**Methionine synthase (Mtr) in Rattus norvegicus**

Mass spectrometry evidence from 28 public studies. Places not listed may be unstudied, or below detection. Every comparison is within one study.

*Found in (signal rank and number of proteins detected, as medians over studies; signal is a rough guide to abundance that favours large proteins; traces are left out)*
• primitive heart tube: #1700 of 7100 (1 study)
• neurointermediate lobe of pituitary: #1800 of 7400 (2 studies, 1100 to 2500)
• right ventricle: #1200 of 3200 (2 studies, 460 to 1900)
• heart primordium: #2100 of 7200 (1 study)
• left atrium: #2000 of 5600 (1 study)
• right atrium: #2000 of 5700 (1 study)
• left ventricle: #2000 of 5400 (1 study)
• spermatocytes: #1800 of 4300 (1 study)
• lateral septum: #1900 of 3800 (1 study)
• cardiomyocytes: #2400 of 5500 (1 study)
• spermatids: #2100 of 4200 (1 study)
• kidney: #2800 of 7300 (3 studies, 1800 to 3400)
• Sertoli cells: #2300 of 4400 (1 study)
• INS-1 832/13 cells: #2000 of 3200 (1 study)
• trigeminal ganglion: #2600 of 4800 (1 study)
• spinal cord: #3100 of 6200 (3 studies, 1900 to 3300)
• liver: #2700 of 4100 (3 studies, 2200 to 4100)
• frontal cortex: #3700 of 6700 (1 study)
• INS-1E cells: #4900 of 10000 (1 study)
• heart: #3900 of 6400 (3 studies, 330 to 4200)
• bone marrow mesenchymal stromal cells: #4200 of 7300 (1 study)
• testis: #3800 of 5600 (1 study)
• kidney tubules: #4000 of 5900 (1 study)
• hippocampus: #5000 of 8500 (2 studies, 4700 to 5400)

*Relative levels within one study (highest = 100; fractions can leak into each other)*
• fractions of INS-1E cells: cytoplasm 100, whole 32, nucleus 4, membranes 3

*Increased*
• 3 days of differentiation vs undifferentiated myoblasts, in membrane-enriched fraction of rat L6 myoblast cell line differentiated into myotubes: 1.6-fold (n=3)
• 7-day myotubes vs undifferentiated myoblasts, in membrane-enriched fraction of rat L6 myoblast cell line differentiated into myotubes: 2.1-fold (n=3)

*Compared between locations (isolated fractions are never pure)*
• cytoplasm vs total lysate, in Rattus norvegicus INS-1E cells: 2.5-fold higher (n=3)
• membrane fraction vs total lysate, in Rattus norvegicus INS-1E cells: 13-fold lower (n=3)
• nucleus vs total lysate, in Rattus norvegicus INS-1E cells: 8-fold lower (n=3)